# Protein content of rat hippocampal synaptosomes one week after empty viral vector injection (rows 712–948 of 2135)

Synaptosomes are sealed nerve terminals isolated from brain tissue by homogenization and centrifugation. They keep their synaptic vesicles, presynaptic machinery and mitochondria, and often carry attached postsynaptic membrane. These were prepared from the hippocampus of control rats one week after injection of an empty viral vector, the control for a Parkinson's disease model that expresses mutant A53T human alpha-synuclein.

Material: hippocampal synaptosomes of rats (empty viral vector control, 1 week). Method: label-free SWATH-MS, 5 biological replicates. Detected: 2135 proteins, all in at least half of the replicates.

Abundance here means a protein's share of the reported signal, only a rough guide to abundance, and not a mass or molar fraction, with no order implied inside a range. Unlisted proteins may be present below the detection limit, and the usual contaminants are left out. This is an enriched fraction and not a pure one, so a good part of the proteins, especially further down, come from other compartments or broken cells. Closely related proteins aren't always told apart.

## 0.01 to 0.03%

| symbol | name |
| --- | --- |
| A0A096MIZ1 |  |
| A0A0G2JU11 |  |
| A0A0G2JUX5 |  |
| A0A0G2K7W7 |  |
| A1i3 | Alpha-1-inhibitor 3 |
| Aars1 | Alanine--tRNA ligase, cytoplasmic |
| Abhd12 | Lysophosphatidylserine lipase ABHD12 |
| Abi1 | Abi1 protein |
| Acsf2 | Medium-chain acyl-CoA ligase ACSF2, mitochondrial |
| Actr1a | Alpha-centractin |
| Adam23 | ADAM metallopeptidase domain 23 |
| Adcy9 | Adenylate cyclase type 9 |
| Adgrl1 | Adhesion G protein-coupled receptor L1 |
| Akap5 | A-kinase anchoring protein 5 |
| Akr1b1 | Aldo-keto reductase family 1 member B1 |
| Aldh1l1 | Cytosolic 10-formyltetrahydrofolate dehydrogenase |
| Ampd2 | AMP deaminase 2 |
| Ap3m2 | AP-3 complex subunit mu-2 |
| Arcn1 | Coatomer subunit delta |
| Arfgap1 | ADP-ribosylation factor GTPase-activating protein 1 |
| Arhgap1 | Rho GTPase activating protein 1 |
| Arl15 | ADP-ribosylation factor-like protein 15 |
| Arl6ip5 | PRA1 family protein 3 |
| Asah1 | Acid ceramidase |
| Atic | Bifunctional purine biosynthesis protein ATIC |
| B1WBY5 |  |
| Brsk1 | Serine/threonine-protein kinase BRSK1 |
| C3 | Complement C3 |
| Camk2g | Calcium/calmodulin-dependent protein kinase type II subunit gamma |
| Cdh13 | Cadherin-13 |
| Chchd6 | MICOS complex subunit Mic25 |
| Cisd2 | CDGSH iron sulfur domain 2 |
| Clpp | ATP-dependent Clp protease proteolytic subunit |
| Cnrip1 | CB1 cannabinoid receptor-interacting protein 1 |
| Cntn2 | Contactin-2 |
| Comtd1 | Catechol-O-methyltransferase domain containing 1 |
| Cracdl | CRACD like |
| Csnk2a1 | Casein kinase II subunit alpha |
| Csrp1 | Cysteine and glycine-rich protein 1 |
| Ctnnd2 | Catenin delta 2 |
| Cttn | Src substrate cortactin |
| Cyb5b | Cytochrome b5 type B |
| D3ZHX3 |  |
| D3ZNK1 |  |
| D3ZX87 |  |
| D3ZZ21 |  |
| Dbnl | Drebrin-like protein |
| Dclk2 | non-specific serine/threonine protein kinase |
| Dctn3 | Dynactin 3-like 1 |
| Ddb1 | Damage-specific DNA binding protein 1 |
| Decr1 | 2,4-dienoyl-CoA reductase [(3E)-enoyl-CoA-producing], mitochondrial |
| Dgkb | Diacylglycerol kinase |
| Dlg1 | Disks large homolog 1 |
| Dmtn | Dematin actin binding protein |
| Dnaja1 | DnaJ homolog subfamily A member 1 |
| Dnaja3 | DnaJ heat shock protein family (Hsp40) member A3 |
| Dnajc5 | DnaJ homolog subfamily C member 5 |
| Dnm3 | Dynamin-3 |
| Dnpep | Aspartyl aminopeptidase |
| Dync1li2 | Dynein light intermediate chain |
| Eea1 | Early endosome antigen 1 |
| Ehd1 | EH domain-containing protein 1 |
| Enpp6 | Glycerophosphocholine cholinephosphodiesterase ENPP6 |
| ENSRNOG00000065686 | EF-hand domain-containing protein |
| Epdr1 | Mammalian ependymin-related protein 1 |
| Eprs1 | Bifunctional glutamate/proline--tRNA ligase |
| Eps15l1 | Epidermal growth factor receptor substrate 15-like 1 |
| Etf1 | Eukaryotic peptide chain release factor subunit 1 |
| Exoc4 | Exocyst complex component Sec8 |
| Exoc5 | Exocyst complex component 5 |
| Exoc7 | Exocyst complex component 7 |
| Exog | Nuclease EXOG, mitochondrial |
| F1LQ14 |  |
| F7EPE0 |  |
| Fam162a | Protein FAM162A |
| Fkbp1a | Peptidyl-prolyl cis-trans isomerase FKBP1A |
| Fkbp3 | peptidylprolyl isomerase |
| Folh1 | glutamate carboxypeptidase II |
| G3V881 |  |
| G3V984 |  |
| G6pdx | Glucose-6-phosphate 1-dehydrogenase |
| Get3 | ATPase Get3 |
| Glg1 | Golgi apparatus protein 1 |
| Glod4 | Glyoxalase domain-containing protein 4 |
| Gmfb | Glia maturation factor beta |
| Gna13 | Guanine nucleotide-binding protein subunit alpha-13 |
| Gpr158 | G protein-coupled receptor 158 |
| Gstm5 | Glutathione S-transferase Mu 5 |
| Gstm7 | Glutathione S-transferase Mu 7 |
| Gsto1 | Glutathione S-transferase omega-1 |
| Hacd3 | Very-long-chain (3R)-3-hydroxyacyl-CoA dehydratase |
| Hadh | Hydroxyacyl-coenzyme A dehydrogenase, mitochondrial |
| Hbb-b1 | Globin a1 |
| Hibch | 3-hydroxyisobutyryl-CoA hydrolase, mitochondrial |
| Hint1 | Adenosine 5'-monophosphoramidase HINT1 |
| Hint2 | Histidine triad nucleotide binding protein 2 |
| Hnrnpd | Heterogeneous nuclear ribonucleoprotein D0 |
| Hpcal4 | Hippocalcin-like protein 4 |
| Hprt1 | Hypoxanthine-guanine phosphoribosyltransferase |
| Hsd17b12 | Very-long-chain 3-oxoacyl-CoA reductase |
| Hsdl2 | Hydroxysteroid dehydrogenase-like protein 2 |
| Hspa2 | Heat shock-related 70 kDa protein 2 |
| Htra2 | Serine protease HTRA2, mitochondrial |
| Idh1 | Isocitrate dehydrogenase [NADP] cytoplasmic |
| Impact | Protein IMPACT |
| Ina | Alpha-internexin |
| Itsn1 | Intersectin-1 |
| Kbtbd11 | Kelch repeat and BTB domain containing 11 |
| Kif5c | Kinesin heavy chain isoform 5C |
| Klc1 | Kinesin light chain |
| Kyat3 | Kynurenine--oxoglutarate transaminase 3 |
| L1cam | Neural cell adhesion molecule L1 |
| LOC102547604 | Large ribosomal subunit protein uL15 |
| M0RB22 |  |
| Marcks | Myristoylated alanine-rich C-kinase substrate |
| Mccc1 | Methylcrotonoyl-CoA carboxylase subunit alpha, mitochondrial |
| Mccc2 | Methylcrotonoyl-CoA carboxylase beta chain, mitochondrial |
| Me2 | Malic enzyme |
| Mfn2 | Mitofusin 2 |
| Micu3 | Calcium uptake protein 3, mitochondrial |
| Mtarc1 | Mitochondrial amidoxime reducing component 1 |
| Mtx2 | Metaxin 2 |
| Myh10 | Myosin-10 |
| Myl6 | Myl6 protein |
| Myo6 | Unconventional myosin-VI |
| Nars1 | Asparagine--tRNA ligase, cytoplasmic |
| Naxe | NAD(P)H-hydrate epimerase |
| Ncald | Neurocalcin-delta |
| Nckap1 | Nck-associated protein 1 |
| Nckipsd | NCK interacting protein with SH3 domain |
| Nme2 | Nucleoside diphosphate kinase B |
| Nrxn1 | Neurexin-1 |
| Nucb1 | Nucleobindin-1 |
| Pals2 | Protein associated with LIN7 2, MAGUK p55 family member |
| Pcmt1 | Protein-L-isoaspartate(D-aspartate) O-methyltransferase |
| Pcyox1l | Pcyox1l protein |
| Pdcd6 | Programmed cell death protein 6 |
| Pdcd6ip | Programmed cell death 6-interacting protein |
| Pdk1 | [Pyruvate dehydrogenase (acetyl-transferring)] kinase isozyme 1, mitochondrial |
| Pdpr | Pyruvate dehydrogenase phosphatase regulatory subunit, mitochondrial |
| Pea15 | Astrocytic phosphoprotein PEA-15 |
| Pfn2 | Profilin |
| Pgam5 | Serine/threonine-protein phosphatase PGAM5, mitochondrial |
| Pgm2l1 | Phosphoglucomutase 2-like 1 |
| Phyhip | Phytanoyl-CoA hydroxylase-interacting protein |
| Pip5k1c | 1-phosphatidylinositol-4-phosphate 5-kinase |
| Pitpna | Phosphatidylinositol transfer protein alpha isoform |
| Pnpla8 | Calcium-independent phospholipase A2-gamma |
| Ppa2 | inorganic diphosphatase |
| Ppid | Peptidyl-prolyl cis-trans isomerase D |
| Ppm1e | Protein phosphatase 1E |
| Ppm1h | Protein phosphatase 1H |
| Ppp2r2a | Serine/threonine-protein phosphatase 2A 55 kDa regulatory subunit B alpha isoform |
| Prep | Prolyl endopeptidase |
| Prkacb | cAMP-dependent protein kinase catalytic subunit beta |
| Prkar1a | cAMP-dependent protein kinase type I-alpha regulatory subunit |
| Prkce | Protein kinase C epsilon type |
| Prnp | Major prion protein |
| Prrt2 | Proline-rich transmembrane protein 2 |
| Psma2 | Proteasome subunit alpha type-2 |
| Psma4 | Proteasome subunit alpha type-4 |
| Psma6 | Proteasome subunit alpha type-6 |
| Psma7 | Proteasome subunit alpha type |
| Psmb1 | Proteasome subunit beta |
| Psmb2 | Proteasome subunit beta type-2 |
| Psmc2 | 26S proteasome regulatory subunit 7 |
| Psmc4 | 26S proteasome regulatory subunit 6B |
| Psmd1 | 26S proteasome non-ATPase regulatory subunit 1 |
| Ptpa | Serine/threonine-protein phosphatase 2A activator |
| Ptpra | Receptor-type tyrosine-protein phosphatase alpha |
| Q5U2S7 |  |
| Q5XIM0 |  |
| Q6IMX8 |  |
| Q6PDV6 |  |
| Rab27a | Ras-related protein Rab-27A |
| Rab35 | Ras-related protein Rab-35 |
| Rab3b | Ras-related protein Rab-3B |
| Rab3c | Ras-related protein Rab-3C |
| Rab5a | Ras-related protein Rab-5A |
| Rab5b | small monomeric GTPase |
| Rab5c | small monomeric GTPase |
| Rgs14 | Regulator of G-protein signaling 14 |
| Rgs7 | Regulator of G-protein signaling 7 |
| Rhot1 | Ras homolog gene family member T1 |
| Rpl15 | Large ribosomal subunit protein eL15 |
| Rpl18a | Large ribosomal subunit protein eL20 |
| Rpl22 | Large ribosomal subunit protein eL22 |
| Rpl23al1 | Large ribosomal subunit protein uL23 |
| Rpl30 | Large ribosomal subunit protein eL30 |
| Rpl35 | Large ribosomal subunit protein uL29 |
| Rpl5 | Large ribosomal subunit protein uL18 |
| Rpl9 | Large ribosomal subunit protein uL6 |
| Rplp2l2 | Large ribosomal subunit protein P2 |
| Rps25l2 | 40S ribosomal protein S25 |
| Sars1 | Serine--tRNA ligase, cytoplasmic |
| Sbf1 | SET binding factor 1 |
| Scai | Protein SCAI |
| Scrn1 | Secernin-1 |
| Sdhc | Succinate dehydrogenase cytochrome b560 subunit, mitochondrial |
| Sec23a | Protein transport protein SEC23 |
| Sec24c | SEC24 homolog C, COPII coat complex component |
| Sec31a | Protein transport protein Sec31A |
| Serpina1 | Serpin family A member 1 |
| Shank2 | SH3 and multiple ankyrin repeat domains protein 2 |
| Shmt2 | Serine hydroxymethyltransferase |
| Slc12a2 | Solute carrier family 12 member 2 |
| Slc25a10 | Mitochondrial dicarboxylate carrier |
| Slc25a13 | Electrogenic aspartate/glutamate antiporter SLC25A13, mitochondrial |
| Slc25a20 | Mitochondrial carnitine/acylcarnitine carrier protein |
| Slc4a1 | Anion exchange protein |
| Smpd3 | Sphingomyelin phosphodiesterase 3 |
| Snph | Syntaphilin |
| Snx3 | Sorting nexin-3 |
| Sri | LOC683667 protein |
| St13 | Hsc70-interacting protein |
| Strn | Striatin |
| Stx6 | Syntaxin-6 |
| Stx7 | Syntaxin-7 |
| Stxbp5l | Syntaxin binding protein 5L |
| Synpo | Myozenin 3 |
| Tmx4 | Thioredoxin-related transmembrane protein 4 |
| Tollip | Toll-interacting protein |
| Tom1l2 | Target of myb1 like 2 membrane trafficking protein |
| Tomm40 | Translocase of outer mitochondrial membrane 40 |
| Trim2 | Tripartite motif-containing protein 2 |
| Trim3 | RING-type E3 ubiquitin transferase |
| Upf1 | Regulator of nonsense transcripts 1 |
| Uqcrb | Cytochrome b-c1 complex subunit 7 |
| Uqcrh | Cytochrome b-c1 complex subunit 6, mitochondrial |
| Usp14 | Ubiquitin carboxyl-terminal hydrolase |
| Vamp1 | Vesicle-associated membrane protein 1 |
| Vars1 | Valine--tRNA ligase |
| Vps26b | VPS26 retromer complex component B |
| Vps51 | Vacuolar protein sorting-associated protein 51 homolog |
| Wasf3 | Wiskott-Aldrich syndrome protein family member |
| Wdr13 | WD repeat domain 13 |
| Wdr37 | WD repeat-containing protein 37 |